CP (Ceruloplasmin) in Gallus gallus

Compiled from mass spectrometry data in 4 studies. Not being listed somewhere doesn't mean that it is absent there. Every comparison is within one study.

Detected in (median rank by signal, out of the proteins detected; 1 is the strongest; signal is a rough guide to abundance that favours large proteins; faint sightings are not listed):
- egg yolk  no. 39 of 110 (1 study)
- blood plasma  no. 150 of 660 (1 study)

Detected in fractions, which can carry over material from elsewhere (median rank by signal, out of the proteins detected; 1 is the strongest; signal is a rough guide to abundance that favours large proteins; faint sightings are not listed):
- egg yolk, extracellular vesicles  no. 49 of 490 (1 study)

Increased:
- blood plasma of broiler chickens | severe necrotic enteritis vs control | 11× (n=9)